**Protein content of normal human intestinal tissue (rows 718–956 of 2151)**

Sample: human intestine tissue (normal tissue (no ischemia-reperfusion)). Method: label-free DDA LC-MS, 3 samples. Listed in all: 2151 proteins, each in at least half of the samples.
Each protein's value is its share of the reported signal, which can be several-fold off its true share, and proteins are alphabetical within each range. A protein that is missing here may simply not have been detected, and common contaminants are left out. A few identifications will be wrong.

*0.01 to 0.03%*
ACADVL
ACBD5
ACIN1
ACTR2
ACTR3
ADH6
AGFG1
AHCYL1
AK1
ALDH9A1
AMBP
ANP32B
ANXA11
ARPC3
ARPC4
ASAH2
ATP5MF
ATP5MK
ATP5PB
ATP6V1G1
BCAS1
BDH2
BET1
BTF3
C11orf54
CAPN1
CARHSP1
CCK
CCT2
CCT3
CD2AP
CD36
CD63
CHCHD4
CHMP4A
CHTOP
CLIC5
CLTC
COMT
CORO1A
CORO1B
CTNNB1
CTNND1
CTSZ
CYC1
DAG1
DCTN2
DLST
DNPH1
DPEP1
DPYSL2
DYNC1I2
ECHS1
ECI1
EIF4EBP1
ELOB
EMD
EPHX2
EPS8L3
ERP44
ESD
ETFA
ETHE1
FABP4
FAM107B
FAM114A1
FBLN1
FDPS
FDX1
FLII
FN1
FOLH1/FOLH1B
FOLR2
FTL
GALM
GAP43
GHRL
GLUD1/GLUD2
GMDS
GNG2
GOLM1
GRHPR
GSS
GYG1
HADHB
HDGFL2
HEBP2
HEXB
HINT2
HMGB3
HNRNPA3
HNRNPM
HSBP1
HSPA4
IDH2
IFI30
IGHV3-7/IGHV3-21/IGHV3-48/…
IMMT
IQGAP1
ITIH4
ITLN1
KTN1
LAMC1
LAMP2
LGALS3BP
LMAN1
LMAN2
LMNB1
LRPPRC
LSM2
LTA4H
LUZP1
MAP7
MAPRE1
MARCKS
MDK
MGAM2
MPST
MXRA7
MYCBP
NDUFA2
NDUFA8
NDUFAB1
NDUFAF2
NDUFB1
NDUFB10
NEDD8
NEXN
NPC2
NPTN
NUCB2
NUMA1
OCIAD1
OTC
PAFAH1B3
PAK1
PAWR
PBXIP1
PCMT1
PCNP
PCSK1N
PDLIM7
PEA15
PF4
PFDN2
PFDN6
PFKL
PGM2
PHB2
PHPT1
PNPO
PPA2
PPP1R1B
PPP2R1A
PQBP1
PRKAR2A
PRR15
PSMA3
PSMA4
PSMA5
PSMA7
PSMB8
RAB10
RAB11B/RAB11A
RAB1B
RALY
RBMX
RCSD1
RNASE3
RNASET2
RNPS1
RPL10A
RPL14
RPL21
RPL24
RPL27A
RPL28
RPL3
RPL36AL/RPL36A
RPL7
RPL7A
RPS17
RPS3
RPS4X/RPS4Y2
RPS7
RPS8
SAR1B
SCARB2
SDHA
SDHB
SEPTIN11
SERPINB1
SH3GL1
SHMT1
SLC6A19
SNRPC
SNRPD2
SNX3
SORD
SPINK1
SPTBN1
SRP14
SRSF6
SRSF9
SSBP1
SSR1
STOM
STT3B
SUCLG1
SULT1B1
SULT2A1
TCOF1
TGFBI
TIMM10
TJP2
TMED10
TMOD3
TNC
TREH
TSN
TST
TSTD1
TUBA4A
TXN2
TXNDC17
UBA1
UBE2V1
UCHL1
UFM1
UGT1A1/UGT1A6/UGT1A3/…
UGT2A3
UQCR10
UQCRC1
UQCRC2
VDAC2
WDR44
XRCC5
YAP1
ZRANB2